**USP8 ubiquitin specific peptidase 8, Sus scrofa**

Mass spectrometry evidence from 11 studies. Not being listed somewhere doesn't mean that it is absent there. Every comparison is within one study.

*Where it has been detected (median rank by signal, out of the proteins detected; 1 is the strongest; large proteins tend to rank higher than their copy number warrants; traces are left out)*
- oocytes	rank 910 of 1700 (1 study)
- pituitary gland	rank 1900 of 6400 (1 study)
- cerebral cortex	rank 2000 of 4600 (1 study)
- pancreatic ductal organoids	rank 2900 of 8300 (1 study)
- anterior pituitary cells	rank 2700 of 6400 (1 study)
- pancreas	rank 2800 of 6500 (2 studies)
- caudate nucleus	rank 3000 of 5100 (1 study)
- right atrium	rank 3200 of 5200 (1 study)
- endometrium	rank 3200 of 5100 (1 study)
- left atrium	rank 3300 of 5200 (1 study)
- left ventricle	rank 3300 of 5000 (1 study)
- lung	rank 3900 of 6100 (1 study)

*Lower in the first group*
- 6 months vs 0 months old, small-body Lijiang pigs [longissimus dorsi muscle of small-body Lijiang pigs]: 2x (n=3)